Homo sapiens A0A0G2R4E5 – MLL4/GPS2 fusion protein

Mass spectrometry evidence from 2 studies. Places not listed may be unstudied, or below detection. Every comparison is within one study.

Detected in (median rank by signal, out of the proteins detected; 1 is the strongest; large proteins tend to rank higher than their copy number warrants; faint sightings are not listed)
  SEM cells | #2200 of 8100 (1 study)

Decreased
  25 µM mitragynine (24 h) vs DMSO vehicle, in human HT-29 colorectal adenocarcinoma cells: quantified only in vehicle control (n=5)
  50 µM mitragynine (24 h) vs DMSO vehicle, in human HT-29 colorectal adenocarcinoma cells: quantified only in vehicle control (n=5)